**WD repeat domain 46 (WDR46) in Chlorocebus sabaeus [A0A0D9RB22]**

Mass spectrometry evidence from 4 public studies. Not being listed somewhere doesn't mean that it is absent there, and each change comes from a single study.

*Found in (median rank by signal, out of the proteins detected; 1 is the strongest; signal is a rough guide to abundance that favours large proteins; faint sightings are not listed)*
Vero E6 cells	no. 1800 of 5100 (2 studies, 950 to 2700)
Vero E6 cells (Chlorocebus sabaeus with Severe acute respiratory syndrome coronavirus 2)	no. 1800 of 4400 (3 studies, 980 to 1900)
COS-7 cells	no. 2700 of 7900 (1 study)